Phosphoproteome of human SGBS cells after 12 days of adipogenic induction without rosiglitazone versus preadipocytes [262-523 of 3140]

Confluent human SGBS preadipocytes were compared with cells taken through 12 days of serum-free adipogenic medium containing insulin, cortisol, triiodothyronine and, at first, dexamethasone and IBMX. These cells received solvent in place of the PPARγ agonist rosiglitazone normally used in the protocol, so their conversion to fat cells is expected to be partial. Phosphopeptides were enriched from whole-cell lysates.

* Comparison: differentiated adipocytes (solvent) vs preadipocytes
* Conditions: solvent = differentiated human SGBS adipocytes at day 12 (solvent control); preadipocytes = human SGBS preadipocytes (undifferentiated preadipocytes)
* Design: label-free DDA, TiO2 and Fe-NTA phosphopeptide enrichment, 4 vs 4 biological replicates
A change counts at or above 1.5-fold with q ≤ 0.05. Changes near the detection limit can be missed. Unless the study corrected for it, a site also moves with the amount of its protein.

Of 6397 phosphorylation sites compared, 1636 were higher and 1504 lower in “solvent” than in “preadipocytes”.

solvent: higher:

| Gene | Site | Protein id | Protein name | Factor | Consistent replicates |
| --- | --- | --- | --- | --- | --- |
| MECP2 | S80 | P51608 | Methyl-CpG-binding protein 2 | 14-fold | 4/4 |
| PCYT1A | S319 | P49585 | Choline-phosphate cytidylyltransferase A | 14-fold | 4/4 |
| IRS2 | T350 | Q9Y4H2 | Insulin receptor substrate 2 | 14-fold | 4/4 |
| DCAF8 | S130 | Q5TAQ9 | DDB1- and CUL4-associated factor 8 | 13-fold | 4/4 |
| PDS5B | S1182 | Q9NTI5 | Sister chromatid cohesion protein PDS5 homolog B | 13-fold | 4/4 |
| PCYT1A | S322 | P49585 | Choline-phosphate cytidylyltransferase A | 13-fold | 4/4 |
| PLEKHO2 | T311 | Q8TD55 | Pleckstrin homology domain-containing family O member 2 | 13-fold | 4/4 |
| AKAP13 | S2563 | Q12802 | A-kinase anchor protein 13 | 13-fold | 4/4 |
| EMD | S141 | P50402 | Emerin | 13-fold | 4/4 |
| USP24 | S1141 | Q9UPU5 | Ubiquitin carboxyl-terminal hydrolase 24 | 13-fold | 4/4 |
| JPH2 | S486 | Q9BR39 | Junctophilin-2 | 13-fold | 4/4 |
| LMOD1 | S520 | P29536 | Leiomodin-1 | 13-fold | 4/4 |
| RFTN1 | S199 | Q14699 | Raftlin | 13-fold | 4/4 |
| CAV2 | S18 | P51636 | Caveolin-2 | 13-fold | 4/4 |
| MAP7D3 | S185 | Q8IWC1 | MAP7 domain-containing protein 3 | 13-fold | 4/4 |
| USP39 | S46 | Q53GS9 | Ubiquitin carboxyl-terminal hydrolase 39 | 13-fold | 4/4 |
| SLC4A4 | S257 | Q9Y6R1 | Electrogenic sodium bicarbonate cotransporter 1 | 12-fold | 4/4 |
| SH3PXD2A | T514 and/or S515 | Q5TCZ1 | SH3 and PX domain-containing protein 2A | 12-fold | 4/4 |
| STIM1 | S519 | Q13586 | Stromal interaction molecule 1 | 12-fold | 4/4 |
| CAV2 | S20 | P51636 | Caveolin-2 | 12-fold | 4/4 |
| KANK2 | T176 | Q63ZY3 | KN motif and ankyrin repeat domain-containing protein 2 | 12-fold | 4/4 |
| STIM1 | S575 | Q13586 | Stromal interaction molecule 1 | 12-fold | 4/4 |
| ZNF318 | S1037 | Q5VUA4 | Zinc finger protein 318 | 12-fold | 4/4 |
| CAVIN1 | S366 | Q6NZI2 | Caveolae-associated protein 1 | 12-fold | 4/4 |
| ACSS2 | S36 | Q9NR19 | Acetyl-coenzyme A synthetase, cytoplasmic | 12-fold | 4/4 |
| LTBP2 | T509 | Q14767 | Latent-transforming growth factor beta-binding protein 2 | 11-fold | 4/4 |
| MAP1S | T638 and/or S640 | Q66K74 | Microtubule-associated protein 1S | 11-fold | 4/4 |
| TBC1D5 | T560 | Q92609 | TBC1 domain family member 5 | 11-fold | 4/4 |
| TNKS1BP1 | T239 | Q9C0C2 | 182 kDa tankyrase-1-binding protein | 11-fold | 4/4 |
| AMOTL2 | S236 | Q9Y2J4 | Angiomotin-like protein 2 | 11-fold | 4/4 |
| DCAF8 | S129 | Q5TAQ9 | DDB1- and CUL4-associated factor 8 | 11-fold | 4/4 |
| ATF7IP | S673 | Q6VMQ6 | Activating transcription factor 7-interacting protein 1 | 11-fold | 4/4 |
| TMPO | S67 | P42167 | Lamina-associated polypeptide 2, isoforms beta/gamma | 11-fold | 4/4 |
| PLCG1 | S1263 | P19174 | 1-phosphatidylinositol 4,5-bisphosphate phosphodiesterase gamma-1 | 11-fold | 4/4 |
| ACSS2 | S30 | Q9NR19 | Acetyl-coenzyme A synthetase, cytoplasmic | 11-fold | 4/4 |
| PROSER2 | S179 | Q86WR7 | Proline and serine-rich protein 2 | 11-fold | 4/4 |
| EPB41L1 | S430 | Q9H4G0 | Band 4.1-like protein 1 | 11-fold | 4/4 |
| ARHGAP23 | S677 | Q9P227 | Rho GTPase-activating protein 23 | 11-fold | 4/4 |
| ERBIN | S1179 | Q96RT1 | Erbin | 11-fold | 4/4 |
| OSBPL10 | S507 | Q9BXB5 | Oxysterol-binding protein-related protein 10 | 11-fold | 4/4 |
| NIBAN1 | S622 | Q9BZQ8 | Protein Niban 1 | 11-fold | 4/4 |
| ADAM17 | S791 | P78536 | Disintegrin and metalloproteinase domain-containing protein 17 | 10-fold | 4/4 |
| PHLDB1 | S404 | Q86UU1 | Pleckstrin homology-like domain family B member 1 | 10-fold | 4/4 |
| MAP1B | S91 | P46821 | Microtubule-associated protein 1B | 10-fold | 4/4 |
| PPL | S1657 | O60437 | Periplakin | 10-fold | 4/4 |
| ARHGAP21 | S862 | Q5T5U3 | Rho GTPase-activating protein 21 | 10-fold | 4/4 |
| ADD1 | S465 | P35611 | Alpha-adducin | 10-fold | 4/4 |
| TMPO | S66 | P42167 | Lamina-associated polypeptide 2, isoforms beta/gamma | 10-fold | 4/4 |
| SPART | S393 | Q8N0X7 | Spartin | 9.8-fold | 4/4 |
| FAM234A | S21 | Q9H0X4 | Protein FAM234A | 9.7-fold | 4/4 |
| SGCD | T12 | Q92629 | Delta-sarcoglycan | 9.7-fold | 4/4 |
| CD99L2 | T245 | Q8TCZ2 | CD99 antigen-like protein 2 | 9.7-fold | 4/4 |
| DOCK11 | S12 | Q5JSL3 | Dedicator of cytokinesis protein 11 | 9.7-fold | 4/4 |
| PARD3B | S352 | Q8TEW8 | Partitioning defective 3 homolog B | 9.6-fold | 4/4 |
| SAP130 | S875 | Q9H0E3 | Histone deacetylase complex subunit SAP130 | 9.3-fold | 4/4 |
| PGRMC2 | S208 | O15173 | Membrane-associated progesterone receptor component 2 | 9.3-fold | 4/4 |
| BCAS3 | S487 | Q9H6U6 | BCAS3 microtubule associated cell migration factor | 9.2-fold | 4/4 |
| SNX1 | T41 | Q13596 | Sorting nexin-1 | 9.2-fold | 4/4 |
| ARPC1B | S310 | O15143 | Actin-related protein 2/3 complex subunit 1B | 9.2-fold | 4/4 |
| STT3B | S498 | Q8TCJ2 | Dolichyl-diphosphooligosaccharide--protein glycosyltransferase subunit STT3B | 9.2-fold | 4/4 |
| TJP2 | S244 | Q9UDY2 | Tight junction protein 2 | 9.2-fold | 4/4 |
| CYBRD1 | S248 | Q53TN4 | Plasma membrane ascorbate-dependent reductase CYBRD1 | 9.1-fold | 4/4 |
| PGRMC2 | T216 | O15173 | Membrane-associated progesterone receptor component 2 | 9-fold | 4/4 |
| PRP4K | S277 | Q13523 | Serine/threonine-protein kinase PRP4 homolog | 8.9-fold | 4/4 |
| ABCC4 | T646 | O15439 | ATP-binding cassette sub-family C member 4 | 8.9-fold | 4/4 |

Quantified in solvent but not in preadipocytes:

| Gene | Residue | Accession | Protein | Replicates detected |
| --- | --- | --- | --- | --- |
| FBN1 | S2557 | P35555 | Fibrillin-1 | 4/4 |
| PRKAA1 | S486 | Q13131 | 5'-AMP-activated protein kinase catalytic subunit alpha-1 | 4/4 |
| XPC | S94 | Q01831 | DNA repair protein complementing XP-C cells | 4/4 |
| DOCK1 | S1704 | Q14185 | Dedicator of cytokinesis protein 1 | 4/4 |
| AFDN | S216 | P55196 | Afadin | 4/4 |
| IRS2 | S515 | Q9Y4H2 | Insulin receptor substrate 2 | 4/4 |
| DCLK1 | S330 and/or T336 and/or S337 | O15075 | Serine/threonine-protein kinase DCLK1 | 4/4 |
| FARP1 | S433 | Q9Y4F1 | FERM, ARHGEF and pleckstrin domain-containing protein 1 | 4/4 |
| PCSK1N | S4 | Q9UHG2 | ProSAAS | 4/4 |
| TEX2 | T262 and/or S266 | Q8IWB9 | Testis-expressed protein 2 | 4/4 |
| MAP4 | T917 | P27816 | Microtubule-associated protein 4 | 4/4 |
| CDK12 | S333 | Q9NYV4 | Cyclin-dependent kinase 12 | 4/4 |
| MYH9 | S1017 | P35579 | Myosin-9 | 4/4 |
| VGLL4 | S274 | Q14135 | Transcription cofactor vestigial-like protein 4 | 4/4 |
| DLG5 | S1021 | Q8TDM6 | Disks large homolog 5 | 4/4 |
| AHNAK | S41 | Q09666 | Neuroblast differentiation-associated protein AHNAK | 4/4 |
| TMEM245 | T334 | Q9H330 | Transmembrane protein 245 | 4/4 |
| SCD | S198 | O00767 | Stearoyl-CoA desaturase | 4/4 |
| RHBDF1 | S60 | Q96CC6 | Inactive rhomboid protein 1 | 4/4 |
| PDZD8 | S521 | Q8NEN9 | PDZ domain-containing protein 8 | 4/4 |
| IRAG1 | S689 | Q9Y6F6 | Inositol 1,4,5-triphosphate receptor associated 1 | 4/4 |
| TLN2 | T152 | Q9Y4G6 | Talin-2 | 4/4 |
| JPH2 | S469 | Q9BR39 | Junctophilin-2 | 4/4 |
| PLEKHO2 | S273 | Q8TD55 | Pleckstrin homology domain-containing family O member 2 | 4/4 |
| CFAP410 | S177 | O43822 | Cilia- and flagella-associated protein 410 | 4/4 |
| BNIP3L | S64 and/or S65 | O60238 | BCL2/adenovirus E1B 19 kDa protein-interacting protein 3-like | 4/4 |
| BCR | S462 | P11274 | Breakpoint cluster region protein | 4/4 |
| FMNL2 | S1016 | Q96PY5 | Formin-like protein 2 | 4/4 |
| MAP1B | T885 | P46821 | Microtubule-associated protein 1B | 4/4 |
| REEP3 | S150 | Q6NUK4 | Receptor expression-enhancing protein 3 | 4/4 |
| UVRAG | T518 | Q9P2Y5 | UV radiation resistance-associated gene protein | 4/4 |
| FNBP1L | T496 | Q5T0N5 | Formin-binding protein 1-like | 4/4 |
| EPRS1 | S891 | P07814 | Bifunctional glutamate/proline--tRNA ligase | 4/4 |
| PLIN1 | S504 | O60240 | Perilipin-1 | 4/4 |
| PLIN1 | S499 | O60240 | Perilipin-1 | 4/4 |
| SH3PXD2B | S675 | A1X283 | SH3 and PX domain-containing protein 2B | 4/4 |
| RPS6KB1 | S427 | P23443 | Ribosomal protein S6 kinase beta-1 | 4/4 |
| RRP1B | S452 | Q14684 | Ribosomal RNA processing protein 1 homolog B | 4/4 |
| OSBPL10 | S505 | Q9BXB5 | Oxysterol-binding protein-related protein 10 | 4/4 |
| NAV1 | S199 | Q8NEY1 | Neuron navigator 1 | 4/4 |
| ERCC6 | S1345 | Q03468 | DNA excision repair protein ERCC-6 | 4/4 |
| ANK2 | S3795 | Q01484 | Ankyrin-2 | 4/4 |
| LATS1 | S177 and/or S181 | O95835 | Serine/threonine-protein kinase LATS1 | 4/4 |
| RBSN | S226 | Q9H1K0 | Rabenosyn-5 | 4/4 |
| ANKRD35 | S271 | Q8N283 | Ankyrin repeat domain-containing protein 35 | 4/4 |
| SRRM2 | S2417 | Q9UQ35 | Serine/arginine repetitive matrix protein 2 | 4/4 |
| AMPD2 | S22 | Q01433 | AMP deaminase 2 | 4/4 |
| FARP1 | T525 | Q9Y4F1 | FERM, ARHGEF and pleckstrin domain-containing protein 1 | 4/4 |
| PHF3 | S1898 | Q92576 | PHD finger protein 3 | 4/4 |
| TMEM94 | S454 | Q12767 | Transmembrane protein 94 | 4/4 |
| DNMT1 | S1447 | P26358 | DNA (cytosine-5)-methyltransferase 1 | 4/4 |
| PLCL1 | S1071 | Q15111 | Inactive phospholipase C-like protein 1 | 4/4 |
| AP3B2 | S272 | Q13367 | AP-3 complex subunit beta-2 | 4/4 |
| GAS7 | S117 | O60861 | Growth arrest-specific protein 7 | 4/4 |
| ARHGAP29 | S499 | Q52LW3 | Rho GTPase-activating protein 29 | 4/4 |
| IGFBP5 | T131 | P24593 | Insulin-like growth factor-binding protein 5 | 4/4 |
| BTF3 | T28 | P20290 | Transcription factor BTF3 | 4/4 |
| TTC7B | S159 | Q86TV6 | Tetratricopeptide repeat protein 7B | 4/4 |
| EPB41L1 | S510 | Q9H4G0 | Band 4.1-like protein 1 | 4/4 |
| AKAP12 | T548 | Q02952 | A-kinase anchor protein 12 | 4/4 |
| PRICKLE1 | S683 | Q96MT3 | Prickle-like protein 1 | 4/4 |
| DOCK5 | T1808 | Q9H7D0 | Dedicator of cytokinesis protein 5 | 4/4 |
| FRY | S1983 | Q5TBA9 | Protein furry homolog | 4/4 |
| PDE3A | T311 and/or S312 | Q14432 | cGMP-inhibited 3',5'-cyclic phosphodiesterase 3A | 4/4 |
| KIAA1217 | S169 | Q5T5P2 | Sickle tail protein homolog | 4/4 |
| PLEKHO2 | S278 | Q8TD55 | Pleckstrin homology domain-containing family O member 2 | 4/4 |

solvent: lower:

| Symbol | Site | Accession | Description | Factor | Consistent replicates |
| --- | --- | --- | --- | --- | --- |
| MB21D2 | S433 | Q8IYB1 | Nucleotidyltransferase MB21D2 | 34-fold | 2/2 |
| PPP1R2 | S121 and/or S122 | P41236 | Protein phosphatase inhibitor 2 | 34-fold | 4/4 |
| SRRM2 | T1177 | Q9UQ35 | Serine/arginine repetitive matrix protein 2 | 33-fold | 4/4 |
| GPATCH8 | S740 | Q9UKJ3 | G patch domain-containing protein 8 | 32-fold | 4/4 |
| JCAD | S931 | Q9P266 | Junctional cadherin 5-associated protein | 32-fold | 2/2 |
| ZC3H13 | S209 | Q5T200 | Zinc finger CCCH domain-containing protein 13 | 32-fold | 4/4 |
| AKT1 | S122 | P31749 | RAC-alpha serine/threonine-protein kinase | 32-fold | 4/4 |
| PTPN14 | S593 | Q15678 | Tyrosine-protein phosphatase non-receptor type 14 | 32-fold | 4/4 |
| TNIK | S680 | Q9UKE5 | TRAF2 and NCK-interacting protein kinase | 32-fold | 4/4 |
| ZNF326 | S270 | Q5BKZ1 | DBIRD complex subunit ZNF326 | 30-fold | 3/3 |
| SRRM2 | S333 | Q9UQ35 | Serine/arginine repetitive matrix protein 2 | 29-fold | 2/2 |
| TRIM25 | S100 | Q14258 | E3 ubiquitin/ISG15 ligase TRIM25 | 28-fold | 4/4 |
| AHNAK | S5110 | Q09666 | Neuroblast differentiation-associated protein AHNAK | 28-fold | 4/4 |
| IRS2 | S560 | Q9Y4H2 | Insulin receptor substrate 2 | 28-fold | 4/4 |
| DNM1L | S616 | O00429 | Dynamin-1-like protein | 28-fold | 3/3 |
| CDC42EP1 | T34 | Q00587 | Cdc42 effector protein 1 | 28-fold | 4/4 |
| HNRNPUL2 | T165 | Q1KMD3 | Heterogeneous nuclear ribonucleoprotein U-like protein 2 | 27-fold | 4/4 |
| MYO9B | T1346 | Q13459 | Unconventional myosin-IXb | 27-fold | 2/2 |
| HDGFL2 | S366 and/or S369 and/or S370 | Q7Z4V5 | Hepatoma-derived growth factor-related protein 2 | 27-fold | 4/4 |
| JCAD | S678 | Q9P266 | Junctional cadherin 5-associated protein | 26-fold | 4/4 |
| WRNIP1 | S77 | Q96S55 | ATPase WRNIP1 | 26-fold | 2/2 |
| BCLAF1 | S660 | Q9NYF8 | Bcl-2-associated transcription factor 1 | 26-fold | 4/4 |
| EIF5 | S389 and/or S390 | P55010 | Eukaryotic translation initiation factor 5 | 25-fold | 4/4 |
| RBM15B | S562 | Q8NDT2 | Putative RNA-binding protein 15B | 25-fold | 2/2 |
| PFKP | S386 | Q01813 | ATP-dependent 6-phosphofructokinase, platelet type | 25-fold | 4/4 |
| ATN1 | S632 | P54259 | Atrophin-1 | 25-fold | 2/2 |
| THRAP3 | S672 | Q9Y2W1 | Thyroid hormone receptor-associated protein 3 | 24-fold | 4/4 |
| TRIM25 | S97 | Q14258 | E3 ubiquitin/ISG15 ligase TRIM25 | 24-fold | 4/4 |
| RANBP3 | S539 | Q9H6Z4 | Ran-binding protein 3 | 24-fold | 3/3 |
| CEP170 | S958 | Q5SW79 | Centrosomal protein of 170 kDa | 23-fold | 4/4 |
| GIPC1 | S232 | O14908 | PDZ domain-containing protein GIPC1 | 23-fold | 2/2 |
| RBMX | S88 | P38159 | RNA-binding motif protein, X chromosome | 23-fold | 4/4 |
| LMO7 | S300 | Q8WWI1 | LIM domain only protein 7 | 22-fold | 3/3 |
| SF3B1 | T273 | O75533 | Splicing factor 3B subunit 1 | 22-fold | 2/2 |
| ATXN2L | S339 | Q8WWM7 | Ataxin-2-like protein | 22-fold | 4/4 |
| PDLIM7 | T251 | Q9NR12 | PDZ and LIM domain protein 7 | 22-fold | 4/4 |
| PTPN14 | S314 | Q15678 | Tyrosine-protein phosphatase non-receptor type 14 | 22-fold | 4/4 |
| BCLAF1 | S531 | Q9NYF8 | Bcl-2-associated transcription factor 1 | 22-fold | 4/4 |
| SNTB2 | S110 | Q13425 | Beta-2-syntrophin | 22-fold | 2/2 |
| HMGA1 | S99 | P17096 | High mobility group protein HMG-I/HMG-Y | 22-fold | 4/4 |
| ACIN1 | S898 | Q9UKV3 | Apoptotic chromatin condensation inducer in the nucleus | 22-fold | 2/2 |
| PHLDB2 | S513 | Q86SQ0 | Pleckstrin homology-like domain family B member 2 | 21-fold | 3/3 |
| LIMCH1 | S377 | Q9UPQ0 | LIM and calponin homology domains-containing protein 1 | 21-fold | 4/4 |
| STMN1 | S38 | P16949 | Stathmin | 21-fold | 4/4 |
| AAK1 | T606 | Q2M2I8 | AP2-associated protein kinase 1 | 21-fold | 4/4 |
| SLC16A3 | S436 | O15427 | Monocarboxylate transporter 4 | 21-fold | 4/4 |
| PPP1CB | T316 | P62140 | Serine/threonine-protein phosphatase PP1-beta catalytic subunit | 21-fold | 4/4 |
| AFF4 | S1058 | Q9UHB7 | AF4/FMR2 family member 4 | 21-fold | 2/2 |
| TMX1 | S270 | Q9H3N1 | Thioredoxin-related transmembrane protein 1 | 21-fold | 4/4 |
| BCLAF1 | S658 | Q9NYF8 | Bcl-2-associated transcription factor 1 | 21-fold | 4/4 |
| LMNA | S392 | P02545 | Prelamin-A/C | 21-fold | 4/4 |
| LIMCH1 | S303 | Q9UPQ0 | LIM and calponin homology domains-containing protein 1 | 20-fold | 4/4 |
| SMARCA2 | S1377 | P51531 | SWI/SNF-related matrix-associated actin-dependent regulator of chromatin subfamily A member 2 | 20-fold | 4/4 |
| PRRC2C | T2682 | Q9Y520 | Protein PRRC2C | 20-fold | 4/4 |
| TNS1 | S881 | Q9HBL0 | Tensin-1 | 20-fold | 4/4 |
| GIGYF2 | S26 | Q6Y7W6 | GRB10-interacting GYF protein 2 | 20-fold | 4/4 |
| SRRM2 | T1531 | Q9UQ35 | Serine/arginine repetitive matrix protein 2 | 19-fold | 4/4 |
| AKT1 | S124 | P31749 | RAC-alpha serine/threonine-protein kinase | 19-fold | 4/4 |
| HMGN1 | S89 | P05114 | Non-histone chromosomal protein HMG-14 | 19-fold | 2/2 |
| HSPB1 | S82 | P04792 | Heat shock protein beta-1 | 19-fold | 4/4 |
| SNX3 | S72 | O60493 | Sorting nexin-3 | 19-fold | 4/4 |
| KIF1C | S674 and/or S676 | O43896 | Kinesin-like protein KIF1C | 19-fold | 4/4 |
| PFDN4 | S125 | Q9NQP4 | Prefoldin subunit 4 | 19-fold | 3/3 |
| RECK | S620 | O95980 | Reversion-inducing cysteine-rich protein with Kazal motifs | 18-fold | 4/4 |
| DOCK7 | S182 | Q96N67 | Dedicator of cytokinesis protein 7 | 18-fold | 2/2 |
| FLNA | T2336 | P21333 | Filamin-A | 18-fold | 4/4 |

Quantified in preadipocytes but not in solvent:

| Symbol | Site | Accession | Name | Replicates detected |
| --- | --- | --- | --- | --- |
| TNKS1BP1 | S1141 | Q9C0C2 | 182 kDa tankyrase-1-binding protein | 4/4 |
| LUC7L2 | S18 | Q9Y383 | Putative RNA-binding protein Luc7-like 2 | 4/4 |
| VIM | T37 | P08670 | Vimentin | 4/4 |
| PRRC2A | S456 | P48634 | Protein PRRC2A | 4/4 |
| NUP214 | S678 | P35658 | Nuclear pore complex protein Nup214 | 4/4 |
| RALY | S295 | Q9UKM9 | RNA-binding protein Raly | 4/4 |
| EIF3F | S258 | O00303 | Eukaryotic translation initiation factor 3 subunit F | 4/4 |
| HSPG2 | S2402 | P98160 | Basement membrane-specific heparan sulfate proteoglycan core protein | 4/4 |
| CCM2 | S384 | Q9BSQ5 | Cerebral cavernous malformations 2 protein | 4/4 |
| LARP1 | T376 | Q6PKG0 | La-related protein 1 | 4/4 |
| SPTAN1 | S1190 | Q13813 | Spectrin alpha chain, non-erythrocytic 1 | 4/4 |
| LMO7 | S263 | Q8WWI1 | LIM domain only protein 7 | 4/4 |
| EEF2 | T435 | P13639 | Elongation factor 2 | 4/4 |
| DAB2 | S723 | P98082 | Disabled homolog 2 | 4/4 |
| FLNA | S2128 | P21333 | Filamin-A | 4/4 |
| DHX8 | S460 | Q14562 | ATP-dependent RNA helicase DHX8 | 4/4 |
| FRMD4A | S800 | Q9P2Q2 | FERM domain-containing protein 4A | 4/4 |
| LATS1 | S613 | O95835 | Serine/threonine-protein kinase LATS1 | 4/4 |
| ATXN2L | S684 | Q8WWM7 | Ataxin-2-like protein | 4/4 |
| IRF2BP2 | S406 | Q7Z5L9 | Interferon regulatory factor 2-binding protein 2 | 4/4 |
| CLTC | T394 | Q00610 | Clathrin heavy chain 1 | 4/4 |
| DLG5 | T1011 | Q8TDM6 | Disks large homolog 5 | 4/4 |
| CD2BP2 | S195 | O95400 | CD2 antigen cytoplasmic tail-binding protein 2 | 4/4 |
| SNAPIN | S133 | O95295 | SNARE-associated protein Snapin | 4/4 |
| ARFGAP1 | T189 | Q8N6T3 | ADP-ribosylation factor GTPase-activating protein 1 | 4/4 |
| PTK2 | T575 | Q05397 | Focal adhesion kinase 1 | 4/4 |
| PDLIM2 | T279 | Q96JY6 | PDZ and LIM domain protein 2 | 4/4 |
| PRRC2C | T2673 | Q9Y520 | Protein PRRC2C | 4/4 |
| LEMD2 | S499 | Q8NC56 | LEM domain-containing protein 2 | 4/4 |
| LATS1 | T246 | O95835 | Serine/threonine-protein kinase LATS1 | 4/4 |
| LMNB1 | S23 | P20700 | Lamin-B1 | 4/4 |
| PDAP1 | S176 | Q13442 | 28 kDa heat- and acid-stable phosphoprotein | 4/4 |
| CAMSAP2 | S673 | Q08AD1 | Calmodulin-regulated spectrin-associated protein 2 | 4/4 |
| PSMD1 | T270 | Q99460 | 26S proteasome non-ATPase regulatory subunit 1 | 4/4 |
| MARCKS | S81 | P29966 | Myristoylated alanine-rich C-kinase substrate | 4/4 |
| LMCD1 | S254 | Q9NZU5 | LIM and cysteine-rich domains protein 1 | 4/4 |
| PAK2 | S132 | Q13177 | Serine/threonine-protein kinase PAK 2 | 4/4 |
| PGM2L1 | S175 | Q6PCE3 | Glucose 1,6-bisphosphate synthase | 4/4 |
| VCL | S820 | P18206 | Vinculin | 4/4 |
| RPL4 | S295 | P36578 | Large ribosomal subunit protein uL4 | 4/4 |
| NECAP2 | T182 | Q9NVZ3 | Adaptin ear-binding coat-associated protein 2 | 4/4 |
| PDE1C | S469 | Q14123 | Dual specificity calcium/calmodulin-dependent 3',5'-cyclic nucleotide phosphodiesterase 1C | 4/4 |
| MAP7D1 | S460 | Q3KQU3 | MAP7 domain-containing protein 1 | 4/4 |
| MAST2 | S1381 | Q6P0Q8 | Microtubule-associated serine/threonine-protein kinase 2 | 4/4 |
| VIM | S299 | P08670 | Vimentin | 4/4 |
| STMN1 | S25 | P16949 | Stathmin | 4/4 |
| CLASRP | S547 | Q8N2M8 | CLK4-associating serine/arginine rich protein | 4/4 |
| RANBP2 | S788 | P49792 | E3 SUMO-protein ligase RanBP2 | 4/4 |
| TMEM132A | S529 | Q24JP5 | Transmembrane protein 132A | 4/4 |
| DYNC1H1 | S4370 | Q14204 | Cytoplasmic dynein 1 heavy chain 1 | 4/4 |
| PSMD11 | S14 | O00231 | 26S proteasome non-ATPase regulatory subunit 11 | 4/4 |
| SEC16A | T2054 | O15027 | Protein transport protein Sec16A | 4/4 |
| ZC3H18 | S46 | Q86VM9 | Zinc finger CCCH domain-containing protein 18 | 4/4 |
| SYNC | S26 | Q9H7C4 | Syncoilin | 4/4 |
| GGA3 | S159 | Q9NZ52 | ADP-ribosylation factor-binding protein GGA3 | 4/4 |
| PPP1R12B | S618 | O60237 | Protein phosphatase 1 regulatory subunit 12B | 4/4 |
| SASH1 | S923 | O94885 | SAM and SH3 domain-containing protein 1 | 4/4 |
| TNS1 | S1550 | Q9HBL0 | Tensin-1 | 4/4 |
| VCPIP1 | S747 | Q96JH7 | Deubiquitinating protein VCPIP1 | 4/4 |
| IRS2 | S805 | Q9Y4H2 | Insulin receptor substrate 2 | 4/4 |
| IARS1 | S1049 | P41252 | Isoleucine--tRNA ligase, cytoplasmic | 4/4 |
| CC2D1A | S118 | Q6P1N0 | Coiled-coil and C2 domain-containing protein 1A | 4/4 |
| MAP4K4 | T627 | O95819 | Mitogen-activated protein kinase kinase kinase kinase 4 | 4/4 |
| EHBP1L1 | S1257 | Q8N3D4 | EH domain-binding protein 1-like protein 1 | 4/4 |
| ARID1A | S696 | O14497 | AT-rich interactive domain-containing protein 1A | 4/4 |